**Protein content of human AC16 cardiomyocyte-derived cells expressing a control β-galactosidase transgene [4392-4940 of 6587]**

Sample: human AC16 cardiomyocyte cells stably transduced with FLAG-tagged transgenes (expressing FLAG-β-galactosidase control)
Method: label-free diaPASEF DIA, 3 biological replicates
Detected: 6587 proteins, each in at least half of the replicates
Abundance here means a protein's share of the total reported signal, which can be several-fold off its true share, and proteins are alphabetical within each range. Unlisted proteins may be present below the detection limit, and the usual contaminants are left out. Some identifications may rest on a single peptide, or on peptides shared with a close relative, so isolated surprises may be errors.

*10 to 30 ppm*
ABCC4 (ATP-binding cassette sub-family C member 4)
ABCD1 (ATP-binding cassette sub-family D member 1)
ABT1 (Activator of basal transcription 1)
ACAD11 (Acyl-CoA dehydrogenase family member 11)
ACBD6 (Acyl-CoA-binding domain-containing protein 6)
ACD (Adrenocortical dysplasia protein homolog)
ACTR5 (Actin-related protein 5)
AFG2B (ATPase family gene 2 protein homolog B)
AGAP3 (Arf-GAP with GTPase, ANK repeat and PH domain-containing protein 3)
AGFG2 (Arf-GAP domain and FG repeat-containing protein 2)
AHDC1 (Transcription factor Gibbin)
AKAP1 (A-kinase anchor protein 1, mitochondrial)
AKAP10 (A-kinase anchor protein 10, mitochondrial)
AKAP13 (A-kinase anchor protein 13)
AKAP9 (A-kinase anchor protein 9)
AKT1 (RAC-alpha serine/threonine-protein kinase)
ALDH2 (Aldehyde dehydrogenase, mitochondrial)
ALG6 (Dolichyl pyrophosphate Man9GlcNAc2 alpha-1,3-glucosyltransferase)
AMMECR1 (Nuclear protein AMMECR1)
ANAPC15 (Anaphase-promoting complex subunit 15)
ANKRD28 (Serine/threonine-protein phosphatase 6 regulatory ankyrin repeat subunit A)
ANKS1A (Ankyrin repeat and SAM domain-containing protein 1A)
ANXA3 (Annexin A3)
AP4E1 (AP-4 complex subunit epsilon-1)
APOBEC3C (DNA dC->dU-editing enzyme APOBEC-3C)
ARHGEF12 (Rho guanine nucleotide exchange factor 12)
ARID1B (AT-rich interactive domain-containing protein 1B)
ARID3A (AT-rich interactive domain-containing protein 3A)
ARMC9 (LisH domain-containing protein ARMC9)
ARMH3 (Armadillo-like helical domain-containing protein 3)
ASB3 (Ankyrin repeat and SOCS box protein 3)
ASPM (Abnormal spindle-like microcephaly-associated protein)
ASS1 (Argininosuccinate synthase)
ASXL2 (Putative Polycomb group protein ASXL2)
ATE1 (Arginyl-tRNA--protein transferase 1)
ATF7IP (Activating transcription factor 7-interacting protein 1)
ATG101 (Autophagy-related protein 101)
ATM (Serine-protein kinase ATM)
AVEN (Cell death regulator Aven)
BAG4 (BAG family molecular chaperone regulator 4)
BAP1 (Ubiquitin carboxyl-terminal hydrolase BAP1)
BAZ1B (Tyrosine-protein kinase BAZ1B)
BAZ2A (Bromodomain adjacent to zinc finger domain protein 2A)
BCL7B (B-cell CLL/lymphoma 7 protein family member B)
BCR (Breakpoint cluster region protein)
BLM (RecQ-like DNA helicase BLM)
BLOC1S2 (Biogenesis of lysosome-related organelles complex 1 subunit 2)
BLOC1S4 (Biogenesis of lysosome-related organelles complex 1 subunit 4)
BLTP3A (Bridge-like lipid transfer protein family member 3A)
BOP1 (Ribosome biogenesis protein BOP1)
BPGM (Bisphosphoglycerate mutase)
BRCA1 (Breast cancer type 1 susceptibility protein)
BRK1 (Protein BRICK1)
BSDC1 (BSD domain-containing protein 1)
C11orf54 (Ester hydrolase C11orf54)
C19orf53 (Leydig cell tumor 10 kDa protein homolog)
C1orf174 (UPF0688 protein C1orf174)
C2orf69 (Mitochondrial protein C2orf69)
CACUL1 (CDK2-associated and cullin domain-containing protein 1)
CAMKK2 (Calcium/calmodulin-dependent protein kinase kinase 2)
CAMSAP2 (Calmodulin-regulated spectrin-associated protein 2)
CASC3 (Protein CASC3)
CASP2 (Caspase-2)
CBX6 (Chromobox protein homolog 6)
CBX8 (Chromobox protein homolog 8)
CCDC117 (Coiled-coil domain-containing protein 117)
CCDC91 (Coiled-coil domain-containing protein 91)
CCNH (Cyclin-H)
CCP110 (Centriolar coiled-coil protein of 110 kDa)
CD81 (CD81 antigen)
CDC25C (M-phase inducer phosphatase 3)
CDC26 (Anaphase-promoting complex subunit CDC26)
CDC40 (Pre-mRNA-processing factor 17)
CDC42BPA (Serine/threonine-protein kinase MRCK alpha)
CDC42SE2 (CDC42 small effector protein 2)
CDK13 (Cyclin-dependent kinase 13)
CDK5RAP2 (CDK5 regulatory subunit-associated protein 2)
CDKN1A (Cyclin-dependent kinase inhibitor 1)
CDR2 (Cerebellar degeneration-related protein 2)
CDT1 (DNA replication factor Cdt1)
CENPE (Centromere-associated protein E)
CENPU (Centromere protein U)
CEP131 (Centrosomal protein of 131 kDa)
CEP20 (Centrosomal protein 20)
CEP43 (Centrosomal protein 43)
CEP44 (Centrosomal protein of 44 kDa)
CEP78 (Centrosomal protein of 78 kDa)
CEP85 (Centrosomal protein of 85 kDa)
CERT1 (Ceramide transfer protein)
CHCHD6 (MICOS complex subunit MIC25)
CHD8 (Chromodomain-helicase-DNA-binding protein 8)
CHSY1 (Chondroitin sulfate synthase 1)
CIC (Protein capicua homolog)
CLK3 (Dual specificity protein kinase CLK3)
CNBP (CCHC-type zinc finger nucleic acid binding protein)
CNOT6L (CCR4-NOT transcription complex subunit 6-like)
CNOT8 (CCR4-NOT transcription complex subunit 8)
COL5A1 (Collagen alpha-1(V) chain)
COMMD2 (COMM domain-containing protein 2)
COMMD7 (COMM domain-containing protein 7)
COQ6 (Ubiquinone biosynthesis monooxygenase COQ6, mitochondrial)
COQ8B (Atypical kinase COQ8B, mitochondrial)
CORO1A (Coronin-1A)
COX16 (Cytochrome c oxidase assembly protein COX16 homolog, mitochondrial)
CRADD (Death domain-containing protein CRADD)
CRCP (DNA-directed RNA polymerase III subunit RPC9)
CRTC1 (CREB-regulated transcription coactivator 1)
CRYBG1 (Beta/gamma crystallin domain-containing protein 1)
CTNNAL1 (Alpha-catulin)
CTU1 (Cytoplasmic tRNA 2-thiolation protein 1)
CUL7 (Cullin-7)
DAP (Death-associated protein 1)
DCAF16 (DDB1- and CUL4-associated factor 16)
DDB2 (DNA damage-binding protein 2)
DDHD2 (Triacylglycerol hydrolase DDHD2)
DDX31 (ATP-dependent DNA helicase DDX31)
DDX52 (Probable ATP-dependent RNA helicase DDX52)
DDX59 (Probable ATP-dependent RNA helicase DDX59)
DENND4C (DENN domain-containing protein 4C)
DGAT1 (Diacylglycerol O-acyltransferase 1)
DGUOK (Deoxyguanosine kinase, mitochondrial)
DHRS1 (Dehydrogenase/reductase SDR family member 1)
DHX35 (Probable ATP-dependent RNA helicase DHX35)
DNAAF10 (Dynein axonemal assembly factor 10)
DOP1B (Protein DOP1B)
DPM3 (Dolichol-phosphate mannosyltransferase subunit 3)
DROSHA (Ribonuclease 3)
DTNBP1 (Dysbindin)
DYNC2I2 (Cytoplasmic dynein 2 intermediate chain 2)
EDEM3 (ER degradation-enhancing alpha-mannosidase-like protein 3)
EDRF1 (Erythroid differentiation-related factor 1)
EEF2K (Eukaryotic elongation factor 2 kinase)
ENPP1 (Ectonucleotide pyrophosphatase/phosphodiesterase family member 1)
EP300 (Histone acetyltransferase p300)
EPB41L1 (Band 4.1-like protein 1)
EPHB4 (Ephrin type-B receptor 4)
ESPL1 (Separin)
ESS2 (Splicing factor ESS-2 homolog)
ETNK1 (Ethanolamine kinase 1)
EXOC6 (Exocyst complex component 6)
EYA3 (Protein phosphatase EYA3)
F8A1 (40-kDa huntingtin-associated protein)
FAIM (Fas apoptotic inhibitory molecule 1)
FAM111A (Serine protease FAM111A)
FAM111B (Serine protease FAM111B)
FAM76A (Protein FAM76A)
FDX2 (Ferredoxin-2, mitochondrial)
FIGNL1 (Fidgetin-like protein 1)
FIRRM (FIGNL1-interacting regulator of recombination and mitosis)
FKBP14 (Peptidyl-prolyl cis-trans isomerase FKBP14)
FKBP7 (Peptidyl-prolyl cis-trans isomerase FKBP7)
FKRP (Ribitol 5-phosphate transferase FKRP)
FOSL2 (Fos-related antigen 2)
FOXJ3 (Forkhead box protein J3)
FOXRED2 (FAD-dependent oxidoreductase domain-containing protein 2)
FSD1 (Fibronectin type III and SPRY domain-containing protein 1)
FUCA2 (Plasma alpha-L-fucosidase)
FUNDC1 (FUN14 domain-containing protein 1)
FXN (Frataxin, mitochondrial)
FYTTD1 (UAP56-interacting factor)
GAN (Gigaxonin)
GATB (Glutamyl-tRNA(Gln) amidotransferase subunit B, mitochondrial)
GCA (Grancalcin)
GCC1 (GRIP and coiled-coil domain-containing protein 1)
GDAP1 (Ganglioside-induced differentiation-associated protein 1)
GIT1 (ARF GTPase-activating protein GIT1)
GLCE (D-glucuronyl C5-epimerase)
GLE1 (mRNA export factor GLE1)
GLUL (Glutamine synthetase)
GM2A (Ganglioside GM2 activator)
GNB4 (Guanine nucleotide-binding protein subunit beta-4)
GOLGA1 (Golgin subfamily A member 1)
GPATCH4 (G patch domain-containing protein 4)
GPATCH8 (G patch domain-containing protein 8)
GPHN (Gephyrin)
GRK4 (G protein-coupled receptor kinase 4)
GSTCD (Glutathione S-transferase C-terminal domain-containing protein)
GSTM2 (Glutathione S-transferase Mu 2)
GTPBP10 (GTP-binding protein 10)
GTPBP6 (Putative GTP-binding protein 6)
GUF1 (Translation factor GUF1, mitochondrial)
GXYLT1 (Glucoside xylosyltransferase 1)
HAUS3 (HAUS augmin-like complex subunit 3)
HAUS7 (HAUS augmin-like complex subunit 7)
HDAC3 (Histone deacetylase 3)
HDDC2 (5'-deoxynucleotidase HDDC2)
HDDC3 (Guanosine-3',5'-bis(diphosphate) 3'-pyrophosphohydrolase MESH1)
HEATR5B (HEAT repeat-containing protein 5B)
HELZ2 (3'-5' exoribonuclease HELZ2)
HINT3 (Adenosine 5'-monophosphoramidase HINT3)
HLCS (Biotin--protein ligase)
HMGA2 (High mobility group protein HMGI-C)
HPS3 (BLOC-2 complex member HPS3)
HTATIP2 (Protein HTATIP2)
HUS1 (Checkpoint protein HUS1)
IFRD1 (Interferon-related developmental regulator 1)
IFT22 (Intraflagellar transport protein 22 homolog)
IFT74 (Intraflagellar transport protein 74 homolog)
IFT81 (Intraflagellar transport protein 81 homolog)
ING2 (Inhibitor of growth protein 2)
INO80C (INO80 complex subunit C)
INPP5B (Type II inositol 1,4,5-trisphosphate 5-phosphatase)
INPP5K (Inositol polyphosphate 5-phosphatase K)
INTS4 (Integrator complex subunit 4)
INTS5 (Integrator complex subunit 5)
IPO13 (Importin-13)
IRAK1 (Interleukin-1 receptor-associated kinase 1)
ISCU (Iron-sulfur cluster assembly enzyme ISCU)
ISOC2 (Isochorismatase domain-containing protein 2)
ISYNA1 (Inositol-3-phosphate synthase 1)
ITGA1 (Integrin alpha-1)
ITGA2 (Integrin alpha-2)
ITM2C (Integral membrane protein 2C)
ITPK1 (Inositol-tetrakisphosphate 1-kinase)
ITPR3 (Inositol 1,4,5-trisphosphate-gated calcium channel ITPR3)
ITPRID2 (Protein ITPRID2)
ITPRIP (Inositol 1,4,5-trisphosphate receptor-interacting protein)
ITSN2 (Intersectin-2)
KAT8 (Histone acetyltransferase KAT8)
KATNAL1 (Katanin p60 ATPase-containing subunit A-like 1)
KDM5C (Lysine-specific demethylase 5C)
KIF1C (Kinesin-like protein KIF1C)
KIF7 (Kinesin-like protein KIF7)
KIFAP3 (Kinesin-associated protein 3)
KLHL22 (Kelch-like protein 22)
KNOP1 (Lysine-rich nucleolar protein 1)
KRI1 (Protein KRI1 homolog)
LATS1 (Serine/threonine-protein kinase LATS1)
LDLRAP1 (Low density lipoprotein receptor adapter protein 1)
LENG8 (Leukocyte receptor cluster member 8)
LGALS8 (Galectin-8)
LIN37 (Protein lin-37 homolog)
LPCAT1 (Lysophosphatidylcholine acyltransferase 1)
LPCAT2 (Lysophosphatidylcholine acyltransferase 2)
LRCH4 (Leucine-rich repeat and calponin homology domain-containing protein 4)
LRRC8E (Volume-regulated anion channel subunit LRRC8E)
LSM7 (U6 snRNA-associated Sm-like protein LSm7)
LXN (Latexin)
LYZ (Lysozyme C)
MACO1 (Macoilin)
MAN1B1 (Endoplasmic reticulum mannosyl-oligosaccharide 1,2-alpha-mannosidase)
MAP1A (Microtubule-associated protein 1A)
MAP2K7 (Dual specificity mitogen-activated protein kinase kinase 7)
MAP3K2 (Mitogen-activated protein kinase kinase kinase 2)
MAP4K5 (Mitogen-activated protein kinase kinase kinase kinase 5)
MAPK8 (Mitogen-activated protein kinase 8)
MARCHF6 (E3 ubiquitin-protein ligase MARCHF6)
MBLAC2 (Acyl-coenzyme A thioesterase MBLAC2)
MCM3AP (Germinal-center associated nuclear protein)
MDC1 (Mediator of DNA damage checkpoint protein 1)
MEA1 (Male-enhanced antigen 1)
MEAF6 (Chromatin modification-related protein MEAF6)
MECR (Enoyl-[acyl-carrier-protein] reductase, mitochondrial)
METTL14 (N(6)-adenosine-methyltransferase non-catalytic subunit METTL14)
METTL5 (rRNA N(6)-adenosine-methyltransferase METTL5)
MIA2 (Melanoma inhibitory activity protein 2)
MID1 (E3 ubiquitin-protein ligase Midline-1)
MIDEAS (Mitotic deacetylase-associated SANT domain protein)
MIF4GD (MIF4G domain-containing protein)
MINK1 (Misshapen-like kinase 1)
MLST8 (Target of rapamycin complex subunit LST8)
MMS22L (Protein MMS22-like)
MORC2 (ATPase MORC2)
MPHOSPH6 (M-phase phosphoprotein 6)
MPV17 (Mitochondrial inner membrane protein Mpv17)
MRPL33 (Large ribosomal subunit protein bL33m)
MT-ND6 (NADH-ubiquinone oxidoreductase chain 6)
MTCL2 (Microtubule cross-linking factor 2)
MTG1 (Mitochondrial ribosome-associated GTPase 1)
MTM1 (Myotubularin)
MTMR9 (Myotubularin-related protein 9)
MYD88 (Myeloid differentiation primary response protein MyD88)
MYEF2 (Myelin expression factor 2)
MYO18A (Unconventional myosin-XVIIIa)
MYPN (Myopalladin)
NAA30 (N-alpha-acetyltransferase 30)
NAGLU (Alpha-N-acetylglucosaminidase)
NDUFA3 (NADH dehydrogenase [ubiquinone] 1 alpha subcomplex subunit 3)
NDUFB7 (NADH dehydrogenase [ubiquinone] 1 beta subcomplex subunit 7)
NDUFB8 (NADH dehydrogenase [ubiquinone] 1 beta subcomplex subunit 8, mitochondrial)
NEMF (Ribosome quality control complex subunit NEMF)
NEPRO (Nucleolus and neural progenitor protein)
NFYA (Nuclear transcription factor Y subunit alpha)
NIPA1 (Magnesium transporter NIPA1)
NME4 (Nucleoside diphosphate kinase, mitochondrial)
NME6 (Nucleoside diphosphate kinase 6)
NOA1 (Nitric oxide-associated protein 1)
NOC3L (Nucleolar complex protein 3 homolog)
NOL10 (Nucleolar protein 10)
NOL11 (Nucleolar protein 11)
NOL6 (Nucleolar protein 6)
NOPCHAP1 (NOP protein chaperone 1)
NRGN (Neurogranin)
NSMCE3 (Non-structural maintenance of chromosomes element 3 homolog)
NSMCE4A (Non-structural maintenance of chromosomes element 4 homolog A)
NSRP1 (Nuclear speckle splicing regulatory protein 1)
NSUN5 (28S rRNA (cytosine-C(5))-methyltransferase)
NUBPL (Iron-sulfur cluster transfer protein NUBPL)
NUDT15 (Nucleotide triphosphate diphosphatase NUDT15)
OBSL1 (Obscurin-like protein 1)
OSBPL2 (Oxysterol-binding protein-related protein 2)
OTUD5 (OTU domain-containing protein 5)
OTUD7B (OTU domain-containing protein 7B)
OXR1 (Oxidation resistance protein 1)
PAAT (ATPase PAAT)
PACS1 (Phosphofurin acidic cluster sorting protein 1)
PAK1IP1 (p21-activated protein kinase-interacting protein 1)
PAPOLG (Poly(A) polymerase gamma)
PARL (Presenilin-associated rhomboid-like protein, mitochondrial)
PBX2 (Pre-B-cell leukemia transcription factor 2)
PCIF1 (mRNA (2'-O-methyladenosine-N(6)-)-methyltransferase)
PCNT (Pericentrin)
PDCD2L (Programmed cell death protein 2-like)
PDCD4 (Programmed cell death protein 4)
PDE4DIP (Myomegalin)
PDPK1 (3-phosphoinositide-dependent protein kinase 1)
PDRG1 (p53 and DNA damage-regulated protein 1)
PEG10 (Retrotransposon-derived protein PEG10)
PEX6 (Peroxisomal ATPase PEX6)
PGM2L1 (Glucose 1,6-bisphosphate synthase)
PHAF1 (Phagosome assembly factor 1)
PHF10 (PHD finger protein 10)
PHF19 (PHD finger protein 19)
PHF8 (Histone lysine demethylase PHF8)
PHRF1 (PHD and RING finger domain-containing protein 1)
PIAS1 (E3 SUMO-protein ligase PIAS1)
PIAS4 (E3 SUMO-protein ligase PIAS4)
PKN3 (Serine/threonine-protein kinase N3)
PKP4 (Plakophilin-4)
PLSCR1 (Phospholipid scramblase 1)
PMS2 (Mismatch repair endonuclease PMS2)
PNISR (Arginine/serine-rich protein PNISR)
PNMA1 (Paraneoplastic antigen Ma1)
POLR1A (DNA-directed RNA polymerase I subunit RPA1)
POLR2I (DNA-directed RNA polymerase II subunit RPB9)
POLR2J (DNA-directed RNA polymerase II subunit RPB11-a)
POLR3B (DNA-directed RNA polymerase III subunit RPC2)
POP7 (Ribonuclease P protein subunit p20)
PPP1R12C (Protein phosphatase 1 regulatory subunit 12C)
PPP1R21 (Protein phosphatase 1 regulatory subunit 21)
PPP2CB (Serine/threonine-protein phosphatase 2A catalytic subunit beta isoform)
PPP3CC (Serine/threonine-protein phosphatase 2B catalytic subunit gamma isoform)
PRKCD (Protein kinase C delta type)
PRKRIP1 (PRKR-interacting protein 1)
PRMT3 (Protein arginine N-methyltransferase 3)
PRMT7 (Protein arginine N-methyltransferase 7)
PRORP (Mitochondrial ribonuclease P catalytic subunit)
PRPF18 (Pre-mRNA-splicing factor 18)
PRPF39 (Pre-mRNA-processing factor 39)
PRRC2B (Protein PRRC2B)
PSAP (Prosaposin)
PTCD1 (Pentatricopeptide repeat-containing protein 1, mitochondrial)
PTGR2 (Prostaglandin reductase 2)
PTOV1 (Prostate tumor-overexpressed gene 1 protein)
PTPN12 (Tyrosine-protein phosphatase non-receptor type 12)
PUS7L (Pseudouridylate synthase PUS7L)
QSER1 (Glutamine and serine-rich protein 1)
QSOX1 (Sulfhydryl oxidase 1)
R3HCC1 (R3H and coiled-coil domain-containing protein 1)
R3HDM1 (R3H domain-containing protein 1)
RAB33B (Ras-related protein Rab-33B)
RAB5IF (GEL complex subunit OPTI)
RABGAP1L (Rab GTPase-activating protein 1-like)
RAPGEF6 (Rap guanine nucleotide exchange factor 6)
RASSF8 (Ras association domain-containing protein 8)
RB1CC1 (RB1-inducible coiled-coil protein 1)
RBM28 (RNA-binding protein 28)
RBM33 (RNA-binding protein 33)
RCE1 (CAAX prenyl protease 2)
RCOR3 (REST corepressor 3)
RECQL4 (ATP-dependent DNA helicase Q4)
RECQL5 (ATP-dependent DNA helicase Q5)
REEP4 (Receptor expression-enhancing protein 4)
REEP6 (Receptor expression-enhancing protein 6)
RFTN1 (Raftlin)
RFX5 (DNA-binding protein RFX5)
RIOK3 (Serine/threonine-protein kinase RIO3)
RNASEH2C (Ribonuclease H2 subunit C)
RNF138 (E3 ubiquitin-protein ligase RNF138)
RNF170 (E3 ubiquitin-protein ligase RNF170)
RNF5 (E3 ubiquitin-protein ligase RNF5)
RP9 (Retinitis pigmentosa 9 protein)
RPF2 (Ribosome production factor 2 homolog)
RPL22L1 (Ribosomal protein eL22-like)
RPS6KB2 (Ribosomal protein S6 kinase beta-2)
RRN3 (RNA polymerase I-specific transcription initiation factor RRN3)
RRP7A (Ribosomal RNA-processing protein 7 homolog A)
RSBN1 (Lysine-specific demethylase 9)
RSRC1 (Serine/Arginine-related protein 53)
RWDD1 (RWD domain-containing protein 1)
SAMD4B (Protein Smaug homolog 2)
SAMD9 (Sterile alpha motif domain-containing protein 9)
SARM1 (NAD(+) hydrolase SARM1)
SASS6 (Spindle assembly abnormal protein 6 homolog)
SCML2 (Sex comb on midleg-like protein 2)
SCNM1 (Sodium channel modifier 1)
SCRN2 (Secernin-2)
SDSL (Serine dehydratase-like)
SERINC1 (Serine incorporator 1)
SESN2 (Sestrin-2)
SETDB1 (Histone-lysine N-methyltransferase SETDB1)
SHOC2 (Leucine-rich repeat protein SHOC-2)
SIKE1 (Suppressor of IKBKE 1)
SIL1 (Nucleotide exchange factor SIL1)
SIPA1 (Signal-induced proliferation-associated protein 1)
SIRT1 (NAD-dependent protein deacetylase sirtuin-1)
SIRT2 (NAD-dependent protein deacetylase sirtuin-2)
SIRT3 (NAD-dependent protein deacetylase sirtuin-3, mitochondrial)
SKA1 (SKA complex subunit 1)
SLC25A15 (Mitochondrial ornithine transporter 1)
SLC25A25 (Mitochondrial adenyl nucleotide antiporter SLC25A25)
SLC25A32 (Solute carrier family 25 member 32)
SLC30A6 (Zinc transporter 6)
SLC38A1 (Sodium-coupled neutral amino acid symporter 1)
SLC5A6 (Sodium-dependent multivitamin transporter)
SLC9A1 (Sodium/hydrogen exchanger 1)
SMAD4 (Mothers against decapentaplegic homolog 4)
SMARCAD1 (SWI/SNF-related matrix-associated actin-dependent regulator of chromatin subfamily A containing DEAD/H box 1)
SMG6 (Telomerase-binding protein EST1A)
SMG7 (Nonsense-mediated mRNA decay factor SMG7)
SMIM20 (Small integral membrane protein 20)
SMYD5 (Protein-lysine N-trimethyltransferase SMYD5)
SNX7 (Sorting nexin-7)
SP3 (Transcription factor Sp3)
SPAST (Spastin)
SPECC1L (Cytospin-A)
SPINDOC (Spindlin interactor and repressor of chromatin-binding protein)
SPOUT1 (28S rRNA (uridine-N(3))-methyltransferase)
SRCAP (Helicase SRCAP)
STAG1 (Cohesin subunit SA-1)
STIM2 (Stromal interaction molecule 2)
STX18 (Syntaxin-18)
STX3 (Syntaxin-3)
SUGP2 (SURP and G-patch domain-containing protein 2)
SUOX (Sulfite oxidase, mitochondrial)
SURF2 (Surfeit locus protein 2)
SYNRG (Synergin gamma)
TAB2 (TGF-beta-activated kinase 1 and MAP3K7-binding protein 2)
TADA1 (Transcriptional adapter 1)
TADA2B (Transcriptional adapter 2-beta)
TADA3 (Transcriptional adapter 3)
TAF1 (Transcription initiation factor TFIID subunit 1)
TAF4 (Transcription initiation factor TFIID subunit 4)
TAF5 (Transcription initiation factor TFIID subunit 5)
TAF5L (TAF5-like RNA polymerase II p300/CBP-associated factor-associated factor 65 kDa subunit 5L)
TAF8 (Transcription initiation factor TFIID subunit 8)
TANC1 (Protein TANC1)
TAOK2 (Serine/threonine-protein kinase TAO2)
TAPT1 (Transmembrane anterior posterior transformation protein 1 homolog)
TBC1D22B (TBC1 domain family member 22B)
TCP11L1 (T-complex protein 11-like protein 1)
TDRKH (Tudor and KH domain-containing protein)
TEDC1 (Tubulin epsilon and delta complex protein 1)
TERF2IP (Telomeric repeat-binding factor 2-interacting protein 1)
TFDP1 (Transcription factor Dp-1)
TGM2 (Protein-glutamine gamma-glutamyltransferase 2)
THAP12 (52 kDa repressor of the inhibitor of the protein kinase)
TKFC (Triokinase/FMN cyclase)
TMEM126B (Complex I assembly factor TMEM126B, mitochondrial)
TMEM184C (Transmembrane protein 184C)
TMEM192 (Transmembrane protein 192)
TMEM9 (Proton-transporting V-type ATPase complex assembly regulator TMEM9)
TNFRSF10B (Tumor necrosis factor receptor superfamily member 10B)
TNIK (TRAF2 and NCK-interacting protein kinase)
TNIP1 (TNFAIP3-interacting protein 1)
TOM1L2 (TOM1-like protein 2)
TOP2B (DNA topoisomerase 2-beta)
TOPBP1 (DNA topoisomerase 2-binding protein 1)
TRAPPC12 (Trafficking protein particle complex subunit 12)
TRAPPC2 (Trafficking protein particle complex subunit 2)
TRAPPC5 (Trafficking protein particle complex subunit 5)
TRAPPC8 (Trafficking protein particle complex subunit 8)
TRIM21 (E3 ubiquitin-protein ligase TRIM21)
TRIM24 (Transcription intermediary factor 1-alpha)
TRIM27 (Zinc finger protein RFP)
TRIM32 (E3 ubiquitin-protein ligase TRIM32)
TRIM41 (E3 ubiquitin-protein ligase TRIM41)
TRIM65 (E3 ubiquitin-protein ligase TRIM65)
TRIO (Triple functional domain protein)
TRIP4 (Activating signal cointegrator 1)
TRPT1 (tRNA 2'-phosphotransferase 1)
TSC1 (Hamartin)
TSC2 (Tuberin)
TSC22D4 (TSC22 domain family protein 4)
TSEN15 (tRNA-splicing endonuclease subunit Sen15)
TSPAN6 (Tetraspanin-6)
TTC19 (Tetratricopeptide repeat protein 19, mitochondrial)
TUT7 (Terminal uridylyltransferase 7)
TXNL4B (Thioredoxin-like protein 4B)
UBE2J2 (Ubiquitin-conjugating enzyme E2 J2)
UBIAD1 (UbiA prenyltransferase domain-containing protein 1)
UBP1 (Upstream-binding protein 1)
UBR1 (E3 ubiquitin-protein ligase UBR1)
UBR2 (E3 ubiquitin-protein ligase UBR2)
UEVLD (Ubiquitin-conjugating enzyme E2 variant 3)
UQCC5 (Ubiquinol-cytochrome c reductase complex assembly factor 5)
UQCR11 (Cytochrome b-c1 complex subunit 10)
URGCP (Up-regulator of cell proliferation)
USF2 (Upstream stimulatory factor 2)
USP16 (Ubiquitin carboxyl-terminal hydrolase 16)
USP19 (Ubiquitin carboxyl-terminal hydrolase 19)
USP22 (Ubiquitin carboxyl-terminal hydrolase 22)
USP28 (Ubiquitin carboxyl-terminal hydrolase 28)
USP46 (Ubiquitin carboxyl-terminal hydrolase 46)
UTP15 (U3 small nucleolar RNA-associated protein 15 homolog)
UTP3 (Something about silencing protein 10)
VIRMA (Protein virilizer homolog)
VMA12 (Vacuolar ATPase assembly protein VMA12)
VPS26C (Vacuolar protein sorting-associated protein 26C)
VPS36 (Vacuolar protein-sorting-associated protein 36)
VPS37C (Vacuolar protein sorting-associated protein 37C)
VPS39 (Vam6/Vps39-like protein)
VPS72 (Vacuolar protein sorting-associated protein 72 homolog)
VRK3 (Serine/threonine-protein kinase VRK3)
VWA8 (von Willebrand factor A domain-containing protein 8)
WASH3P (Putative WAS protein family homolog 3)
WASL (Actin nucleation-promoting factor WASL)
WDR13 (WD repeat-containing protein 13)
WDR41 (WD repeat-containing protein 41)
WDR46 (WD repeat-containing protein 46)
WDR62 (WD repeat-containing protein 62)
WDR74 (WD repeat-containing protein 74)
WDR81 (WD repeat-containing protein 81)
WRN (Bifunctional 3'-5' exonuclease/ATP-dependent helicase WRN)
WWP2 (NEDD4-like E3 ubiquitin-protein ligase WWP2)
XRCC3 (DNA repair protein XRCC3)
YIPF2 (Protein YIPF2)
YPEL5 (Protein yippee-like 5)
ZC3H13 (Zinc finger CCCH domain-containing protein 13)
ZCCHC3 (Zinc finger CCHC domain-containing protein 3)
ZFAND5 (AN1-type zinc finger protein 5)
ZGPAT (Zinc finger CCCH-type with G patch domain-containing protein)
ZMYM1 (Zinc finger MYM-type protein 1)
ZMYM2 (Zinc finger MYM-type protein 2)
ZMYM4 (Zinc finger MYM-type protein 4)
ZNF131 (Zinc finger protein 131)
ZNF143 (Zinc finger protein 143)
ZNF148 (Zinc finger protein 148)
ZNF217 (Zinc finger protein 217)
ZNF281 (Zinc finger protein 281)
ZNF318 (Zinc finger protein 318)
ZNF330 (Zinc finger protein 330)
ZNF579 (Zinc finger protein 579)
ZNF592 (Zinc finger protein 592)
ZNF609 (Zinc finger protein 609)
ZNF629 (Zinc finger protein 629)
ZNF830 (Zinc finger protein 830)
ZNHIT6 (Box C/D snoRNA protein 1)
ZNRF2 (E3 ubiquitin-protein ligase ZNRF2)